## Protein content of mouse liver from db/db and lean BKS mice (rows 1–265 of 4780)

Livers were taken from leptin receptor-deficient db/db mice and from lean mice of the BKS background strain after 12 weeks on standard chow. Lacking a working leptin receptor, db/db mice overeat and develop obesity, high blood sugar with insulin resistance, and fatty liver, so they serve as a genetic model of non-alcoholic fatty liver disease. Here the liver samples from both groups are considered together to describe what the tissue contains.

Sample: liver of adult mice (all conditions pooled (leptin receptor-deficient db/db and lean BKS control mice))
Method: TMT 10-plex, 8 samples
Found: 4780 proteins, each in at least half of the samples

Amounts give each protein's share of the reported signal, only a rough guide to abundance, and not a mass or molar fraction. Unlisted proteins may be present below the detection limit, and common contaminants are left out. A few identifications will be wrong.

Cps1 – Carbamoyl-phosphate synthase [ammonia], mitochondrial [Q8C196]	1.1%
Sptan1 – Spectrin alpha chain, non-erythrocytic 1 [P16546]	0.35%
Alb – Albumin [P07724]	0.35%
Bhmt – Betaine--homocysteine S-methyltransferase 1 [O35490]	0.35%
Cat – Catalase [P24270]	0.33%
Myh9 – Myosin-9 [Q8VDD5]	0.32%
Glud1 – Glutamate dehydrogenase 1, mitochondrial [P26443]	0.31%
Fasn – Fatty acid synthase [P19096]	0.31%
Aldh1l1 – Cytosolic 10-formyltetrahydrofolate dehydrogenase [Q8R0Y6]	0.31%
Plec – Plectin [Q9QXS1]	0.3%
Gstm1 – Glutathione S-transferase Mu 1 [P10649]	0.26%
Dync1h1 – Cytoplasmic dynein 1 heavy chain 1 [Q9JHU4]	0.26%
Selenbp2 – Selenium-binding protein 2 [Q63836]	0.26%
Aldob – Fructose-bisphosphate aldolase B [Q91Y97]	0.23%
Hpd – 4-hydroxyphenylpyruvate dioxygenase [P49429]	0.22%
Ass1 – Argininosuccinate synthase [P16460]	0.22%
Sptbn1 – Spectrin beta chain, non-erythrocytic 1 [Q62261]	0.21%
Iqgap2 – Ras GTPase-activating-like protein IQGAP2 [Q3UQ44]	0.2%
Vcl – Vinculin [Q64727]	0.2%
Flnb – Filamin-B [Q80X90]	0.2%
Pygl – Glycogen phosphorylase, liver form [Q9ET01]	0.19%
Eef2 – Elongation factor 2 [P58252]	0.19%
Aldh1a1 – Aldehyde dehydrogenase 1A1 [P24549]	0.19%
Actb – Actin, cytoplasmic 1 [P60710]	0.18%
Ahcy – Adenosylhomocysteinase [P50247]	0.18%
Hspa5 – Endoplasmic reticulum chaperone BiP [P20029]	0.18%
C3 – Complement C3 [P01027]	0.18%
Rgn – Regucalcin [Q64374]	0.18%
Krt8 – Keratin, type II cytoskeletal 8 [P11679]	0.17%
Vwa8 – von Willebrand factor A domain-containing protein 8 [Q8CC88]	0.17%
Tln1 – Talin-1 [P26039]	0.17%
Atp5f1a – ATP synthase F(1) complex subunit alpha, mitochondrial [Q03265]	0.17%
Eprs1 – Bifunctional glutamate/proline--tRNA ligase [Q8CGC7]	0.17%
Scp2 – Sterol carrier protein 2 [P32020]	0.17%
Acsl1 – Long-chain-fatty-acid--CoA ligase 1 [P41216]	0.17%
Apob – Apolipoprotein B-100 [E9Q414]	0.17%
Pc – Pyruvate carboxylase, mitochondrial [Q05920]	0.16%
Cltc – Clathrin heavy chain 1 [Q68FD5]	0.16%
Fbp1 – Fructose-1,6-bisphosphatase 1 [Q9QXD6]	0.16%
Sardh – Sarcosine dehydrogenase, mitochondrial [Q99LB7]	0.16%
Pdia4 – Protein disulfide-isomerase A4 [P08003]	0.16%
Fmo5 – Flavin-containing monooxygenase 5 [P97872]	0.16%
Eef1a1 – Elongation factor 1-alpha 1 [P10126]	0.16%
Lrp1 – Prolow-density lipoprotein receptor-related protein 1 [Q91ZX7]	0.15%
P4hb – Protein disulfide-isomerase [P09103]	0.15%
Lrpprc – Leucine-rich PPR motif-containing protein, mitochondrial [Q6PB66]	0.15%
Hspa9 – Stress-70 protein, mitochondrial [P38647]	0.15%
Etfa – Electron transfer flavoprotein subunit alpha, mitochondrial [Q99LC5]	0.15%
Gdi2 – Rab GDP dissociation inhibitor beta [Q61598]	0.15%
Akr1c6 – Estradiol 17 beta-dehydrogenase 5 [P70694]	0.15%
Hadha – Trifunctional enzyme subunit alpha, mitochondrial [Q8BMS1]	0.15%
Dsp – Desmoplakin [E9Q557]	0.15%
Arg1 – Arginase-1 [Q61176]	0.14%
Vcp – Transitional endoplasmic reticulum ATPase [Q01853]	0.14%
Hdlbp – Vigilin [Q8VDJ3]	0.14%
Dpyd – Dihydropyrimidine dehydrogenase [NADP(+)] [Q8CHR6]	0.14%
Rrbp1 – Ribosome-binding protein 1 [Q99PL5]	0.14%
Actn4 – Alpha-actinin-4 [P57780]	0.14%
Idh1 – Isocitrate dehydrogenase [NADP] cytoplasmic [O88844]	0.14%
Mthfd1 – C-1-tetrahydrofolate synthase, cytoplasmic [Q922D8]	0.14%
Fn1 – Fibronectin [P11276]	0.14%
Aass – Alpha-aminoadipic semialdehyde synthase, mitochondrial [Q99K67]	0.14%
Atp5f1b – ATP synthase F(1) complex catalytic subunit beta, mitochondrial [P56480]	0.13%
Hspd1 – 60 kDa heat shock protein, mitochondrial [P63038]	0.13%
Hspa4 – Heat shock 70 kDa protein 4 [Q61316]	0.13%
Aldh2 – Aldehyde dehydrogenase, mitochondrial [P47738]	0.13%
Pgk1 – Phosphoglycerate kinase 1 [P09411]	0.13%
Gcn1 – Stalled ribosome sensor GCN1 [E9PVA8]	0.13%
Lonp1 – Lon protease homolog, mitochondrial [Q8CGK3]	0.13%
Asl – Argininosuccinate lyase [Q91YI0]	0.13%
Acaca – Acetyl-CoA carboxylase 1 [Q5SWU9]	0.13%
Tkt – Transketolase [P40142]	0.13%
Hsp90ab1 – Heat shock protein HSP 90-beta [P11499]	0.13%
Pcca – Propionyl-CoA carboxylase alpha chain, mitochondrial [Q91ZA3]	0.13%
Mttp – Microsomal triglyceride transfer protein large subunit [O08601]	0.13%
Mug1 – Murinoglobulin-1 [P28665]	0.12%
Snd1 – Staphylococcal nuclease domain-containing protein 1 [Q78PY7]	0.12%
Atp2a2 – Sarcoplasmic/endoplasmic reticulum calcium ATPase 2 [O55143]	0.12%
Mia3 – Transport and Golgi organization protein 1 homolog [Q8BI84]	0.12%
Ndufs1 – NADH-ubiquinone oxidoreductase 75 kDa subunit, mitochondrial [Q91VD9]	0.12%
Otc – Ornithine transcarbamylase, mitochondrial [P11725]	0.12%
Ftcd – Formimidoyltransferase-cyclodeaminase [Q91XD4]	0.12%
Immt – MICOS complex subunit Mic60 [Q8CAQ8]	0.12%
Dmgdh – Dimethylglycine dehydrogenase, mitochondrial [Q9DBT9]	0.12%
Macf1 – Microtubule-actin cross-linking factor 1, isoforms 1/2/3/4 [Q9QXZ0]	0.12%
Got2 – Aspartate aminotransferase, mitochondrial [P05202]	0.12%
Tkfc – Triokinase/FMN cyclase [Q8VC30]	0.12%
Tf – Serotransferrin [Q921I1]	0.12%
Atp1a1 – Sodium/potassium-transporting ATPase subunit alpha-1 [Q8VDN2]	0.12%
Qdpr – Dihydropteridine reductase [Q8BVI4]	0.12%
Cpt2 – Carnitine O-palmitoyltransferase 2, mitochondrial [P52825]	0.11%
Hmgcs2 – Hydroxymethylglutaryl-CoA synthase, mitochondrial [P54869]	0.11%
Eif3a – Eukaryotic translation initiation factor 3 subunit A [P23116]	0.11%
Acly – ATP-citrate synthase [Q91V92]	0.11%
Prdx6 – Peroxiredoxin-6 [O08709]	0.11%
Mdh2 – Malate dehydrogenase, mitochondrial [P08249]	0.11%
Flna – Filamin-A [Q8BTM8]	0.11%
Gulo – L-gulonolactone oxidase [P58710]	0.11%
Pdia3 – Protein disulfide-isomerase A3 [P27773]	0.11%
Tuba1c – Tubulin alpha-1C chain [P68373]	0.11%
Eno1 – Alpha-enolase [P17182]	0.11%
Nme2 – Nucleoside diphosphate kinase B [Q01768]	0.11%
Anxa6 – Annexin A6 [P14824]	0.11%
Canx – Calnexin [P35564]	0.11%
Aco1 – Cytoplasmic aconitate hydratase [P28271]	0.11%
Uroc1 – Urocanate hydratase [Q8VC12]	0.11%
Pck1 – Phosphoenolpyruvate carboxykinase, cytosolic [GTP] [Q9Z2V4]	0.11%
Adh1 – Alcohol dehydrogenase 1 [P00329]	0.11%
Krt18 – Keratin, type I cytoskeletal 18 [P05784]	0.11%
Tpp2 – Tripeptidyl-peptidase 2 [Q64514]	0.11%
Hspa8 – Heat shock cognate 71 kDa protein [P63017]	0.11%
Eppk1 – Epiplakin [Q8R0W0]	0.11%
Ephx2 – Bifunctional epoxide hydrolase 2 [P34914]	0.11%
Mup18/Mup6/Mup11 – Major urinary protein 18 [A2BIM8]	0.11%
Lap3 – Cytosol aminopeptidase [Q9CPY7]	0.11%
Acox1 – Peroxisomal acyl-coenzyme A oxidase 1 [Q9R0H0]	0.11%
Ganab – Neutral alpha-glucosidase AB [Q8BHN3]	0.11%
Por – NADPH--cytochrome P450 reductase [P37040]	0.1%
Calr – Calreticulin [P14211]	0.1%
Fabp1 – Fatty acid-binding protein, liver [P12710]	0.1%
Ehhadh – Peroxisomal bifunctional enzyme [Q9DBM2]	0.1%
Cct8 – T-complex protein 1 subunit theta [P42932]	0.1%
Letm1 – Mitochondrial proton/calcium exchanger protein [Q9Z2I0]	0.1%
Mrc1 – Macrophage mannose receptor 1 [Q61830]	0.1%
Eea1 – Early endosome antigen 1 [Q8BL66]	0.1%
Eif4a1 – Eukaryotic initiation factor 4A-I [P60843]	0.1%
Hsp90b1 – Endoplasmin [P08113]	0.1%
Stip1 – Stress-induced-phosphoprotein 1 [Q60864]	0.1%
Pgm1 – Phosphoglucomutase-1 [Q9D0F9]	0.1%
Tst – Thiosulfate sulfurtransferase [P52196]	0.1%
Uox – Uricase [P25688]	0.1%
Gstp1/Gstp2 – Glutathione S-transferase P 1 [P19157]	0.1%
Lcp1 – Plastin-2 [Q61233]	0.1%
Uba1 – Ubiquitin-like modifier-activating enzyme 1 [Q02053]	0.1%
Ces1d – Carboxylesterase 1D [Q8VCT4]	0.1%
Maob – Amine oxidase [flavin-containing] B [Q8BW75]	0.1%
Slc27a2 – Long-chain fatty acid transport protein 2 [O35488]	0.1%
Mccc1 – Methylcrotonoyl-CoA carboxylase subunit alpha, mitochondrial [Q99MR8]	0.1%
Slc25a5 – ADP/ATP translocase 2 [P51881]	0.1%
Sdha – Succinate dehydrogenase [ubiquinone] flavoprotein subunit, mitochondrial [Q8K2B3]	0.1%
Cyp3a11 – Cytochrome P450 3A11 [Q64459]	0.099%
Me1 – NADP-dependent malic enzyme [P06801]	0.099%
Pzp – Pregnancy zone protein [Q61838]	0.099%
Cct7 – T-complex protein 1 subunit eta [P80313]	0.098%
Tufm – Elongation factor Tu, mitochondrial [Q8BFR5]	0.098%
Copa – Coatomer subunit alpha [Q8CIE6]	0.098%
Acsf2 – Medium-chain acyl-CoA ligase ACSF2, mitochondrial [Q8VCW8]	0.098%
Prdx1 – Peroxiredoxin-1 [P35700]	0.097%
Ctnna1 – Catenin alpha-1 [P26231]	0.097%
Acat1 – Acetyl-CoA acetyltransferase, mitochondrial [Q8QZT1]	0.097%
Glyat – Glycine N-acyltransferase [Q91XE0]	0.096%
Pklr – Pyruvate kinase PKLR [P53657]	0.096%
Nnt – NAD(P) transhydrogenase, mitochondrial [Q61941]	0.096%
Abcd3 – ATP-binding cassette sub-family D member 3 [P55096]	0.095%
Tpr – Nucleoprotein TPR [F6ZDS4]	0.095%
Acadvl – Very long-chain specific acyl-CoA dehydrogenase, mitochondrial [P50544]	0.094%
Cct3 – T-complex protein 1 subunit gamma [P80318]	0.094%
Pdcd6ip – Programmed cell death 6-interacting protein [Q9WU78]	0.093%
Ap2a2 – AP-2 complex subunit alpha-2 [P17427]	0.093%
Vars1 – Valine--tRNA ligase [Q9Z1Q9]	0.093%
Rdx – Radixin [P26043]	0.092%
Eif4g1 – Eukaryotic translation initiation factor 4 gamma 1 [Q6NZJ6]	0.092%
Hal – Histidine ammonia-lyase [P35492]	0.092%
Aldh4a1 – Delta-1-pyrroline-5-carboxylate dehydrogenase, mitochondrial [Q8CHT0]	0.091%
Copb1 – Coatomer subunit beta [Q9JIF7]	0.091%
Nipsnap1 – Protein NipSnap homolog 1 [O55125]	0.091%
Ide – Insulin-degrading enzyme [Q9JHR7]	0.091%
Opa1 – Dynamin-like GTPase OPA1, mitochondrial [P58281]	0.091%
Gpt2 – Alanine aminotransferase 2 [Q8BGT5]	0.09%
Sucla2 – Succinate--CoA ligase [ADP-forming] subunit beta, mitochondrial [Q9Z2I9]	0.09%
Plg – Plasminogen [P20918]	0.09%
Uggt1 – UDP-glucose:glycoprotein glucosyltransferase 1 [Q6P5E4]	0.09%
Slc25a13 – Electrogenic aspartate/glutamate antiporter SLC25A13, mitochondrial [Q9QXX4]	0.089%
Mmut – Methylmalonyl-CoA mutase, mitochondrial [P16332]	0.089%
Ogdh – 2-oxoglutarate dehydrogenase complex component E1 [Q60597]	0.089%
Trap1 – Heat shock protein 75 kDa, mitochondrial [Q9CQN1]	0.089%
Xdh – Xanthine dehydrogenase/oxidase [Q00519]	0.089%
Ak2 – Adenylate kinase 2, mitochondrial [Q9WTP6]	0.089%
Hadhb – Trifunctional enzyme subunit beta, mitochondrial [Q99JY0]	0.088%
Aco2 – Aconitate hydratase, mitochondrial [Q99KI0]	0.088%
Aldh9a1 – 4-trimethylaminobutyraldehyde dehydrogenase [Q9JLJ2]	0.087%
Cryz – Quinone oxidoreductase [P47199]	0.087%
Abcb11 – Bile salt export pump [Q9QY30]	0.087%
Abcc2 – ATP-binding cassette sub-family C member 2 [Q8VI47]	0.086%
Gbe1 – 1,4-alpha-glucan-branching enzyme [Q9D6Y9]	0.085%
Dpp4 – Dipeptidyl peptidase 4 [P28843]	0.085%
Tgm2 – Protein-glutamine gamma-glutamyltransferase 2 [P21981]	0.084%
Dld – Dihydrolipoyl dehydrogenase, mitochondrial [O08749]	0.084%
Hba – Hemoglobin subunit alpha [P01942]	0.083%
Aldh1b1 – Aldehyde dehydrogenase X, mitochondrial [Q9CZS1]	0.083%
Ddt – D-dopachrome decarboxylase [O35215]	0.083%
Psmd2 – 26S proteasome non-ATPase regulatory subunit 2 [Q8VDM4]	0.083%
Rpl5 – Large ribosomal subunit protein uL18 [P47962]	0.082%
Psmc4 – 26S proteasome regulatory subunit 6B [P54775]	0.082%
Gm4952 – Glycine N-acyltransferase-like protein [Q5FW57]	0.082%
Rpn1 – Dolichyl-diphosphooligosaccharide--protein glycosyltransferase subunit 1 [Q91YQ5]	0.082%
Idh2 – Isocitrate dehydrogenase [NADP], mitochondrial [P54071]	0.082%
Ces1f – Carboxylesterase 1F [Q91WU0]	0.082%
Ddx3y – ATP-dependent RNA helicase DDX3Y [Q62095]	0.082%
Cluh – Clustered mitochondria protein homolog [Q5SW19]	0.082%
Psmc3 – 26S proteasome regulatory subunit 6A [O88685]	0.082%
Gcdh – Glutaryl-CoA dehydrogenase, mitochondrial [Q60759]	0.082%
Dars1 – Aspartate--tRNA ligase, cytoplasmic [Q922B2]	0.081%
Cct5 – T-complex protein 1 subunit epsilon [P80316]	0.081%
Vps13c – Intermembrane lipid transfer protein VPS13C [Q8BX70]	0.081%
Tars1 – Threonine--tRNA ligase 1, cytoplasmic [Q9D0R2]	0.081%
Ywhae – 14-3-3 protein epsilon [P62259]	0.081%
Pccb – Propionyl-CoA carboxylase beta chain, mitochondrial [Q99MN9]	0.081%
Aifm1 – Apoptosis-inducing factor 1, mitochondrial [Q9Z0X1]	0.081%
Acsl5 – Long-chain-fatty-acid--CoA ligase 5 [Q8JZR0]	0.08%
Sec14l4 – SEC14-like protein 4 [Q8R0F9]	0.08%
Gc – Vitamin D-binding protein [P21614]	0.08%
Enpep – Glutamyl aminopeptidase [P16406]	0.08%
Cyp2a12 – Cytochrome P450 2A12 [P56593]	0.079%
Aldh7a1 – Alpha-aminoadipic semialdehyde dehydrogenase [Q9DBF1]	0.079%
Ppid – Peptidyl-prolyl cis-trans isomerase D [Q9CR16]	0.079%
Atp11c – Phospholipid-transporting ATPase 11C [Q9QZW0]	0.078%
Etfdh – Electron transfer flavoprotein-ubiquinone oxidoreductase, mitochondrial [Q921G7]	0.078%
Serpina3k – Serine protease inhibitor A3K [P07759]	0.078%
Mat1a – S-adenosylmethionine synthase isoform type-1 [Q91X83]	0.078%
Echs1 – Enoyl-CoA hydratase, mitochondrial [Q8BH95]	0.078%
Pitrm1 – Presequence protease, mitochondrial [Q8K411]	0.078%
Ctsd – Cathepsin D [P18242]	0.077%
Akr1a1 – Aldo-keto reductase family 1 member A1 [Q9JII6]	0.077%
Sec31a – Protein transport protein Sec31A [Q3UPL0]	0.077%
Cyp2f2 – Cytochrome P450 2F2 [P33267]	0.077%
Oplah – 5-oxoprolinase [Q8K010]	0.076%
Gldc – Glycine dehydrogenase (decarboxylating), mitochondrial [Q91W43]	0.076%
Ca3 – Carbonic anhydrase 3 [P16015]	0.076%
C4b – Complement C4-B [P01029]	0.076%
Erap1 – Endoplasmic reticulum aminopeptidase 1 [Q9EQH2]	0.076%
Ddb1 – DNA damage-binding protein 1 [Q3U1J4]	0.076%
Suclg2 – Succinate--CoA ligase [GDP-forming] subunit beta, mitochondrial [Q9Z2I8]	0.076%
Hacl1 – 2-hydroxyacyl-CoA lyase 1 [Q9QXE0]	0.076%
Acaa2 – 3-ketoacyl-CoA thiolase, mitochondrial [Q8BWT1]	0.075%
Bcap31 – B-cell receptor-associated protein 31 [Q61335]	0.075%
Agxt2 – Alanine--glyoxylate aminotransferase 2, mitochondrial [Q3UEG6]	0.075%
Lta4h – Leukotriene A-4 hydrolase [P24527]	0.075%
Sord – Sorbitol dehydrogenase [Q64442]	0.075%
Mtarc2 – Mitochondrial amidoxime reducing component 2 [Q922Q1]	0.075%
Acadl – Long-chain specific acyl-CoA dehydrogenase, mitochondrial [P51174]	0.075%
Clybl – Citramalyl-CoA lyase, mitochondrial [Q8R4N0]	0.075%
Ap2b1 – AP-2 complex subunit beta [Q9DBG3]	0.075%
Cand1 – Cullin-associated NEDD8-dissociated protein 1 [Q6ZQ38]	0.075%
Myh11 – Myosin-11 [O08638]	0.075%
Hsd17b4 – Peroxisomal multifunctional enzyme type 2 [P51660]	0.074%
Uso1 – General vesicular transport factor p115 [Q9Z1Z0]	0.074%
Gpd1 – Glycerol-3-phosphate dehydrogenase [NAD(+)], cytoplasmic [P13707]	0.074%
Shmt2 – Serine hydroxymethyltransferase, mitochondrial [Q9CZN7]	0.074%
Gpd2 – Glycerol-3-phosphate dehydrogenase, mitochondrial [Q64521]	0.073%
Rdh7 – Retinol dehydrogenase 7 [O88451]	0.073%
Aars1 – Alanine--tRNA ligase, cytoplasmic [Q8BGQ7]	0.073%
Aldh8a1 – 2-aminomuconic semialdehyde dehydrogenase [Q8BH00]	0.073%
Gclc – Glutamate--cysteine ligase catalytic subunit [P97494]	0.073%
Atp5pb – ATP synthase peripheral stalk subunit b, mitochondrial [Q9CQQ7]	0.073%
A1cf – APOBEC1 complementation factor [Q5YD48]	0.073%
Myo1b – Unconventional myosin-Ib [P46735]	0.072%
Usp9x – Ubiquitin carboxyl-terminal hydrolase 9X [P70398]	0.072%
Gpt – Alanine aminotransferase 1 [Q8QZR5]	0.072%
Fkbp4 – Peptidyl-prolyl cis-trans isomerase FKBP4 [P30416]	0.072%
Ranbp2 – E3 SUMO-protein ligase RanBP2 [Q9ERU9]	0.071%
Psmc2 – 26S proteasome regulatory subunit 7 [P46471]	0.071%
Gsta3 – Glutathione S-transferase A3 [P30115]	0.071%
Acsm1 – Acyl-coenzyme A synthetase ACSM1, mitochondrial [Q91VA0]	0.071%
Cct2 – T-complex protein 1 subunit beta [P80314]	0.071%

The mitochondrial urea cycle enzyme carbamoyl-phosphate synthase 1 leads the list with about three times the share of any other protein, and other hepatocyte enzymes follow, including argininosuccinate synthase, betaine-homocysteine methyltransferase, catalase, glutamate dehydrogenase and aldolase B. Very large cytoskeletal and motor proteins such as spectrins, plectin, myosin-9 and dynein heavy chain also rank high, probably because summed peptide signal favours long proteins. Their positions may therefore overstate how many molecules of each are present. Values are each protein's share of the total measured signal, not absolute amounts.